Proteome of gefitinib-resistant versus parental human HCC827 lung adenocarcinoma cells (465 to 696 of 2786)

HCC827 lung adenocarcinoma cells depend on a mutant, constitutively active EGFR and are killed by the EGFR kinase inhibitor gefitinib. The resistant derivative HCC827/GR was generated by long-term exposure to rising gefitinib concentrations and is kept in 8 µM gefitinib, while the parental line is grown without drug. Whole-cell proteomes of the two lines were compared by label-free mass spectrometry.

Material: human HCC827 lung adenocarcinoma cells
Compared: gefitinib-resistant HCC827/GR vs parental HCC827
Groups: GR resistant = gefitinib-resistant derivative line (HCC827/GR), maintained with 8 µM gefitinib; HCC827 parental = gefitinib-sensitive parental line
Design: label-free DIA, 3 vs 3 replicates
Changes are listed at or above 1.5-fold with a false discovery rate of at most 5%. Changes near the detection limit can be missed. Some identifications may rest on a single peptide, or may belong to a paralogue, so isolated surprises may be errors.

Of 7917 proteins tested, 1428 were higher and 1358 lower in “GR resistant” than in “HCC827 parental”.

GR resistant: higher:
Four and a half LIM domains protein 1 (FHL1): 4.4×, 3/3 agree, q=0.0001; Retrotransposon-derived protein PEG10 (PEG10): 4.4×, 3/3 agree, q=9e-05; Pre-mRNA-splicing factor CWC25 homolog (CWC25): 4.4×, 3/3 agree, q=0.01; Wolframin (WFS1): 4.3×, 3/3 agree, q=0.0006; NAD(P)H dehydrogenase [quinone] 1 (NQO1): 4.3×, 3/3 agree, q=5e-05; Serine/threonine-protein kinase Nek7 (NEK7): 4.3×, 3/3 agree, q=4e-05; Dual specificity protein phosphatase 3 (DUSP3): 4.3×, 3/3 agree, q=6e-05; Ferritin heavy chain (FTH1): 4.3×, 3/3 agree, q=0.0005; Thiol S-methyltransferase TMT1B (TMT1B): 4.3×, 3/3 agree, q=6e-05; BCL2/adenovirus E1B 19 kDa protein-interacting protein 3 (BNIP3): 4.3×, 3/3 agree, q=0.001; Ribosyldihydronicotinamide dehydrogenase [quinone] (NQO2): 4.3×, 3/3 agree, q=9e-05.
Neurabin-1 (PPP1R9A): 4.3×, 3/3 agree, q=6e-05; NPC intracellular cholesterol transporter 1 (NPC1): 4.2×, 3/3 agree, q=3e-05; Isocitrate dehydrogenase [NADP], mitochondrial (IDH2): 4.2×, 3/3 agree, q=4e-05; Glutathione S-transferase kappa 1 (GSTK1): 4.2×, 3/3 agree, q=6e-05; BTB/POZ domain-containing protein KCTD12 (KCTD12): 4.2×, 3/3 agree, q=0.0001; Inhibitor of nuclear factor kappa-B kinase-interacting protein (IKBIP): 4.2×, 3/3 agree, q=4e-05; Nectin-2 (NECTIN2): 4.2×, 3/3 agree, q=0.002; LIM and calponin homology domains-containing protein 1 (LIMCH1): 4.2×, 3/3 agree, q=4e-05; Glutaredoxin-1 (GLRX): 4.2×, 3/3 agree, q=0.0001; Phosphatidylethanolamine-binding protein 1 (PEBP1): 4.1×, 3/3 agree, q=0.0001; Collagen alpha-1(XVIII) chain (COL18A1): 4.1×, 3/3 agree, q=0.0001.
Vitamin K-dependent protein S (PROS1): 4.1×, 3/3 agree, q=5e-05; AP-1 complex subunit mu-1 (AP1M1): 4.1×, 3/3 agree, q=0.003; Monocarboxylate transporter 2 (SLC16A7): 4.1×, 3/3 agree, q=0.04; ATP-dependent RNA helicase DDX19A (DDX19A): 4.1×, 3/3 agree, q=0.001; Acetyl-coenzyme A synthetase, cytoplasmic (ACSS2): 4.1×, 3/3 agree, q=0.01; Chloride intracellular channel protein 4 (CLIC4): 4.1×, 3/3 agree, q=0.0003; Ribokinase (RBKS): 4.1×, 3/3 agree, q=0.0004; Very low-density lipoprotein receptor (VLDLR): 4.1×, 3/3 agree, q=5e-05; Rab-3A-interacting protein (RAB3IP): 4.1×, 3/3 agree, q=0.002; 5-oxoprolinase (OPLAH): 4.1×, 3/3 agree, q=5e-05; Interferon regulatory factor 5 (IRF5): 4×, 3/3 agree, q=0.0009.
Membrane protein BRI3 (BRI3): 4×, 3/3 agree, q=0.002; SID1 transmembrane family member 2 (SIDT2): 4×, 3/3 agree, q=0.002; Protein O-glucosyltransferase 2 (POGLUT2): 4×, 3/3 agree, q=6e-05; CD99 antigen (CD99): 3.9×, 3/3 agree, q=0.002; Piezo-type mechanosensitive ion channel component 1 (PIEZO1): 3.9×, 3/3 agree, q=5e-05; Homogentisate 1,2-dioxygenase (HGD): 3.9×, 3/3 agree, q=0.0001; Membrane-bound acylglycerophosphatidylinositol O-acyltransferase MBOAT7 (MBOAT7): 3.9×, 3/3 agree, q=0.0001; Choline dehydrogenase, mitochondrial (CHDH): 3.9×, 3/3 agree, q=0.008; Paraneoplastic antigen Ma2 (PNMA2): 3.9×, 3/3 agree, q=0.005; Signal peptide peptidase-like 2A (SPPL2A): 3.9×, 3/3 agree, q=6e-05; Trans-3-hydroxy-L-proline dehydratase (L3HYPDH): 3.9×, 3/3 agree, q=9e-05.
Probable aminopeptidase NPEPL1 (NPEPL1): 3.8×, 3/3 agree, q=9e-05; Protein NDRG1 (NDRG1): 3.8×, 3/3 agree, q=0.0002; Calpain-1 catalytic subunit (CAPN1): 3.8×, 3/3 agree, q=0.0005; Polypeptide N-acetylgalactosaminyltransferase 1 (GALNT1): 3.8×, 3/3 agree, q=0.0008; Beta-galactosidase (GLB1): 3.8×, 3/3 agree, q=0.0001; Progranulin (GRN): 3.8×, 3/3 agree, q=8e-05; Synaptic vesicle membrane protein VAT-1 homolog (VAT1): 3.8×, 3/3 agree, q=7e-05; Neuronal calcium sensor 1 (NCS1): 3.8×, 3/3 agree, q=0.007; 2-iminobutanoate/2-iminopropanoate deaminase (RIDA): 3.7×, 3/3 agree, q=0.0001; Fatty acid desaturase 3 (FADS3): 3.7×, 3/3 agree, q=0.0004; Anion exchange protein 2 (SLC4A2): 3.7×, 3/3 agree, q=0.0001.
Ganglioside GM2 activator (GM2A): 3.7×, 3/3 agree, q=0.0003; CD81 antigen (CD81): 3.7×, 3/3 agree, q=0.004; Gasdermin-E (GSDME): 3.7×, 3/3 agree, q=0.0001.

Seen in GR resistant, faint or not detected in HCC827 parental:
Phytanoyl-CoA dioxygenase, peroxisomal (PHYH): 3/3 replicates; Adenylate cyclase type 6 (ADCY6): 3/3 replicates; Zinc finger protein 618 (ZNF618): 3/3 replicates; Lysosomal-associated transmembrane protein 4A (LAPTM4A): 3/3 replicates; Rho GTPase-activating protein SYDE1 (SYDE1): 3/3 replicates; Armadillo repeat-containing X-linked protein 1 (ARMCX1): 3/3 replicates; Nectin-3 (NECTIN3): 3/3 replicates; Dual specificity mitogen-activated protein kinase kinase 6 (MAP2K6): 3/3 replicates; Complement C1r subcomponent (C1R): 3/3 replicates; Synaptogyrin-1 (SYNGR1): 3/3 replicates; Excitatory amino acid transporter 3 (SLC1A1): 3/3 replicates; Protein MMP24OS (MMP24OS): 3/3 replicates; RAC-gamma serine/threonine-protein kinase (AKT3): 3/3 replicates; Paralemmin-1 (PALM): 3/3 replicates; Ral guanine nucleotide dissociation stimulator-like 1 (RGL1): 3/3 replicates; Colorectal mutant cancer protein (MCC): 3/3 replicates; Actin-binding LIM protein 3 (ABLIM3): 3/3 replicates; Mitogen-activated protein kinase 11 (MAPK11): 3/3 replicates; Glypican-4 (GPC4): 3/3 replicates.
E3 ubiquitin-protein ligase RNF130 (RNF130): 3/3 replicates; Immunoglobulin superfamily member 8 (IGSF8): 3/3 replicates; Filamin A-interacting protein 1-like (FILIP1L): 3/3 replicates; Alanine aminotransferase 1 (GPT): 3/3 replicates; Plasminogen activator inhibitor 1 (SERPINE1): 3/3 replicates; Sterile alpha motif domain-containing protein 11 (SAMD11): 3/3 replicates; Tumor necrosis factor-inducible gene 6 protein (TNFAIP6): 3/3 replicates; Syntaxin-11 (STX11): 3/3 replicates; Ankyrin-2 (ANK2): 3/3 replicates; TRAF2 and NCK-interacting protein kinase (TNIK): 3/3 replicates; Small integral membrane protein 10 (SMIM10): 3/3 replicates; Carboxypeptidase Q (CPQ): 3/3 replicates; Carboxypeptidase A4 (CPA4): 3/3 replicates; Ephrin type-A receptor 4 (EPHA4): 3/3 replicates; H(+)/Cl(-) exchange transporter 6 (CLCN6): 3/3 replicates; Elongin BC and Polycomb repressive complex 2-associated protein (EPOP): 3/3 replicates; Aquaporin-1 (AQP1): 3/3 replicates; Multiple epidermal growth factor-like domains protein 6 (MEGF6): 3/3 replicates; Integrin alpha-7 (ITGA7): 3/3 replicates.
Arrestin domain-containing protein 3 (ARRDC3): 3/3 replicates; Uncharacterized protein C2orf72 (C2orf72): 3/3 replicates; Claudin-23 (CLDN23): 3/3 replicates; Lipase maturation factor 1 (LMF1): 3/3 replicates; Ketohexokinase (KHK): 3/3 replicates; Carbonic anhydrase 13 (CA13): 3/3 replicates; A disintegrin and metalloproteinase with thrombospondin motifs 15 (ADAMTS15): 3/3 replicates; Sodium-independent sulfate anion transporter (SLC26A11): 3/3 replicates; Epidermal growth factor receptor kinase substrate 8-like protein 3 (EPS8L3): 3/3 replicates; NUAK family SNF1-like kinase 2 (NUAK2): 3/3 replicates; Hereditary hemochromatosis protein (HFE): 3/3 replicates; Kynurenine formamidase (AFMID): 3/3 replicates; Presenilin-2 (PSEN2): 3/3 replicates; Pantetheine hydrolase VNN2 (VNN2): 3/3 replicates; Dematin (DMTN): 3/3 replicates; Frizzled-1 (FZD1): 3/3 replicates; Protein FAM171A2 (FAM171A2): 3/3 replicates; Capping protein, Arp2/3 and myosin-I linker protein 2 (CARMIL2): 3/3 replicates; Mucolipin-2 (MCOLN2): 3/3 replicates.
Small integral membrane protein 1 (SMIM1): 3/3 replicates.

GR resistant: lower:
Calmin (CLMN): 4.1×, 3/3 agree, q=0.02; Poly [ADP-ribose] polymerase 2 (PARP2): 4×, 3/3 agree, q=0.0009; Coiled-coil-helix-coiled-coil-helix domain-containing protein 2 (CHCHD2): 3.9×, 3/3 agree, q=5e-05; MORF4 family-associated protein 1 (MRFAP1): 3.9×, 3/3 agree, q=0.003; Signal peptidase complex catalytic subunit SEC11C (SEC11C): 3.9×, 2/2 agree, q=0.006; Zinc finger and BTB domain-containing protein 10 (ZBTB10): 3.9×, 3/3 agree, q=4e-05; Replication factor C subunit 4 (RFC4): 3.9×, 3/3 agree, q=0.05; Lymphokine-activated killer T-cell-originated protein kinase (PBK): 3.8×, 3/3 agree, q=0.0003; Glycerol-3-phosphate acyltransferase 3 (GPAT3): 3.8×, 3/3 agree, q=0.0002; Cytochrome P450 2J2 (CYP2J2): 3.8×, 2/2 agree, q=0.001; Epidermal growth factor receptor (EGFR): 3.8×, 3/3 agree, q=4e-05; DNA (cytosine-5)-methyltransferase 1 (DNMT1): 3.8×, 3/3 agree, q=5e-05; Protein max (MAX): 3.8×, 3/3 agree, q=0.04; Tripartite motif-containing protein 2 (TRIM2): 3.8×, 2/2 agree, q=0.04; Neutrophil gelatinase-associated lipocalin (LCN2): 3.8×, 3/3 agree, q=9e-05; Cyclin-dependent kinase 1 (CDK1): 3.8×, 3/3 agree, q=0.0001; Transmembrane protein 45B (TMEM45B): 3.8×, 3/3 agree, q=0.003; U6 snRNA-associated Sm-like protein LSm5 (LSM5): 3.7×, 3/3 agree, q=0.005; Probable bifunctional dTTP/UTP pyrophosphatase/methyltransferase protein (ASMTL): 3.7×, 3/3 agree, q=0.04; Centromere protein K (CENPK): 3.7×, 3/3 agree, q=0.005; SH2 domain-containing protein 3A (SH2D3A): 3.7×, 3/3 agree, q=0.05; Deoxyuridine 5'-triphosphate nucleotidohydrolase, mitochondrial (DUT): 3.7×, 3/3 agree, q=7e-05; Sister chromatid cohesion protein DCC1 (DSCC1): 3.7×, 3/3 agree, q=0.02; BPTF-associated chromatin complex component 1 (BACC1): 3.6×, 3/3 agree, q=0.0006; Alpha-(1,6)-fucosyltransferase (FUT8): 3.6×, 3/3 agree, q=0.0006; Tryptophan--tRNA ligase, cytoplasmic (WARS1): 3.5×, 3/3 agree, q=4e-05; Putative RNA-binding protein Luc7-like 1 (LUC7L): 3.5×, 3/3 agree, q=0.002.
DNA polymerase delta subunit 3 (POLD3): 3.5×, 3/3 agree, q=0.0001; Condensin-2 complex subunit G2 (NCAPG2): 3.5×, 3/3 agree, q=0.0002; Deoxynucleotidyltransferase terminal-interacting protein 1 (DNTTIP1): 3.5×, 3/3 agree, q=0.02; Histone RNA hairpin-binding protein (SLBP): 3.4×, 3/3 agree, q=0.009; Importin subunit alpha-1 (KPNA2): 3.4×, 3/3 agree, q=0.0001; rRNA-processing protein FCF1 homolog (FCF1): 3.4×, 3/3 agree, q=0.01; Ras-related protein Rab-27B (RAB27B): 3.4×, 3/3 agree, q=0.0001; DNA primase small subunit (PRIM1): 3.4×, 3/3 agree, q=0.0002; Ubiquitin-conjugating enzyme E2 T (UBE2T): 3.4×, 3/3 agree, q=0.0003; High mobility group protein B3 (HMGB3): 3.4×, 3/3 agree, q=0.0001; Ribonucleoside-diphosphate reductase subunit M2 (RRM2): 3.3×, 3/3 agree, q=0.0005; Mesoderm-specific transcript homolog protein (MEST): 3.3×, 3/3 agree, q=0.006; Desmoplakin (DSP): 3.3×, 3/3 agree, q=0.0009; Fanconi anemia group A protein (FANCA): 3.3×, 2/2 agree, q=0.001; High mobility group protein HMG-I/HMG-Y (HMGA1): 3.3×, 3/3 agree, q=0.003; DNA replication licensing factor MCM7 (MCM7): 3.2×, 3/3 agree, q=4e-05; Protein ECT2 (ECT2): 3.2×, 3/3 agree, q=0.0006; Putative E3 ubiquitin-protein ligase UBR7 (UBR7): 3.2×, 3/3 agree, q=8e-05; Transmembrane protein 33 (TMEM33): 3.2×, 3/3 agree, q=0.0001; Tissue factor (F3): 3.2×, 3/3 agree, q=0.001; Citron Rho-interacting kinase (CIT): 3.2×, 3/3 agree, q=8e-05; Kinesin-like protein KIF20A (KIF20A): 3.2×, 3/3 agree, q=0.0002; G-protein coupled receptor 39 (GPR39): 3.1×, 3/3 agree, q=0.0007; 40S small subunit processome assembly factor 1 (FSAF1): 3.1×, 3/3 agree, q=0.04; Ribonuclease H2 subunit A (RNASEH2A): 3.1×, 3/3 agree, q=0.02; Stromal cell-derived factor 2-like protein 1 (SDF2L1): 3.1×, 3/3 agree, q=0.002; Transforming growth factor-beta-induced protein ig-h3 (TGFBI): 3.1×, 3/3 agree, q=0.0001.
Nuclear receptor subfamily 2 group C member 1 (NR2C1): 3.1×, 2/2 agree, q=0.04; Zinc phosphodiesterase ELAC protein 2 (ELAC2): 3.1×, 3/3 agree, q=4e-05; Nuclear factor of activated T-cells, cytoplasmic 2 (NFATC2): 3.1×, 3/3 agree, q=0.0003; BTB/POZ domain-containing protein KCTD14 (KCTD14): 3.1×, 3/3 agree, q=0.0001.

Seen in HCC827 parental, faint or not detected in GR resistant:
N-acetyllactosaminide beta-1,3-N-acetylglucosaminyltransferase 3 (B3GNT3): 3/3 replicates; DNA repair protein RAD51 homolog 3 (RAD51C): 3/3 replicates; Suppressor APC domain-containing protein 2 (SAPCD2): 3/3 replicates; B box and SPRY domain-containing protein (BSPRY): 3/3 replicates; PCNA-associated factor (PCLAF): 3/3 replicates; Surfactant-associated protein 2 (SFTA2): 3/3 replicates; Prostaglandin G/H synthase 1 (PTGS1): 3/3 replicates; Antileukoproteinase (SLPI): 3/3 replicates; PHD finger protein 19 (PHF19): 3/3 replicates; Cadherin-related family member 2 (CDHR2): 3/3 replicates; Zinc finger and BTB domain-containing protein 9 (ZBTB9): 3/3 replicates; Homeobox protein PKNOX1 (PKNOX1): 3/3 replicates; Programmed cell death 1 ligand 1 (CD274): 3/3 replicates; Semaphorin-7A (SEMA7A): 3/3 replicates; Sushi repeat-containing protein SRPX2 (SRPX2): 3/3 replicates; Akirin-2 (AKIRIN2): 3/3 replicates; Lysophosphatidylcholine acyltransferase 2 (LPCAT2): 3/3 replicates; DNA repair and recombination protein RAD54B (RAD54B): 3/3 replicates; CUGBP Elav-like family member 2 (CELF2): 3/3 replicates; Chloride intracellular channel protein 2 (CLIC2): 3/3 replicates; BRCA1-associated RING domain protein 1 (BARD1): 3/3 replicates; Trinucleotide repeat-containing gene 18 protein (TNRC18): 3/3 replicates; Ras-related protein Rab-19 (RAB19): 3/3 replicates; Endogenous retroviral envelope protein HEMO (ERVMER34-1): 3/3 replicates.
Melanophilin (MLPH): 3/3 replicates; 1,25-dihydroxyvitamin D(3) 24-hydroxylase, mitochondrial (CYP24A1): 3/3 replicates; Putative EP400-like protein (EP400P1): 3/3 replicates; Meiotic nuclear division protein 1 homolog (MND1): 3/3 replicates; LysM and putative peptidoglycan-binding domain-containing protein 2 (LYSMD2): 3/3 replicates; Outer kinetochore KNL1 complex subunit ZWINT (ZWINT): 3/3 replicates; Sphingosine-1-phosphate phosphatase 2 (SGPP2): 3/3 replicates; Protein PIMREG (PIMREG): 3/3 replicates; ELL-associated factor 1 (EAF1): 3/3 replicates; M-phase inducer phosphatase 2 (CDC25B): 3/3 replicates; Krueppel-like factor 5 (KLF5): 3/3 replicates; Galanin peptides (GAL): 3/3 replicates; Glycerophosphocholine phosphodiesterase GPCPD1 (GPCPD1): 3/3 replicates; Solute carrier family 28 member 3 (SLC28A3): 3/3 replicates; Beta-1,4-N-acetylgalactosaminyltransferase 3 (B4GALNT3): 3/3 replicates; PHD finger protein 20 (PHF20): 3/3 replicates; ALS2 C-terminal-like protein (ALS2CL): 3/3 replicates; Chitinase-3-like protein 2 (CHI3L2): 3/3 replicates; Telomeric repeat-binding factor 1 (TERF1): 3/3 replicates; Transcription factor AP-4 (TFAP4): 3/3 replicates; Mitochondrial adenyl nucleotide antiporter SLC25A25 (SLC25A25): 3/3 replicates; Cell cycle control protein 50B (TMEM30B): 3/3 replicates; E3 ubiquitin-protein ligase RNF26 (RNF26): 3/3 replicates; Mucin-13 (MUC13): 3/3 replicates.
Indoleamine 2,3-dioxygenase 1 (IDO1): 3/3 replicates; Breast cancer type 2 susceptibility protein (BRCA2): 3/3 replicates; Cell division cycle-associated protein 2 (CDCA2): 3/3 replicates; Neuropilin-2 (NRP2): 3/3 replicates; G2 and S phase-expressed protein 1 (GTSE1): 3/3 replicates; tRNA wybutosine-synthesizing protein 4 (LCMT2): 3/3 replicates; Interferon regulatory factor 7 (IRF7): 3/3 replicates; Centromere-associated protein E (CENPE): 3/3 replicates; Centrosome and spindle pole-associated protein 1 (CSPP1): 3/3 replicates; E3 ISG15--protein ligase HERC5 (HERC5): 3/3 replicates.